## PF3D7_0519400, 40S ribosomal protein S24, Plasmodium falciparum

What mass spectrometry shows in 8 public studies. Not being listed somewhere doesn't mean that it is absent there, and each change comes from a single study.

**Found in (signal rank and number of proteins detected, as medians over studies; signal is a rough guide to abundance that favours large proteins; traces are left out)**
gametocytes  #110 of 4300 (1 study)
asexual blood stage (Plasmodium falciparum with Homo sapiens)  #270 of 5900 (1 study)
cultured cells  #260 of 3500 (3 studies, 70 to 460)
cultured cells (Plasmodium falciparum with Homo sapiens)  #500 of 2500 (1 study)
stage V gametocytes  #670 of 2300 (1 study)

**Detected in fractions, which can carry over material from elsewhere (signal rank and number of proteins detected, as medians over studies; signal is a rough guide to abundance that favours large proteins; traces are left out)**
gametocytes, 45-60% sucrose fraction  #440 of 1700 (1 study)
gametocytes, 35-45% sucrose fraction  #450 of 1700 (1 study)

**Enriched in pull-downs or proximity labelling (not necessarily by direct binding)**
GEXP15-HA-GFP IP vs parental strain IP — anti-GFP immunoprecipitates from soluble extracts of Plasmodium falciparum 3D7 late trophozoites and schizonts — 6.5x (n=3)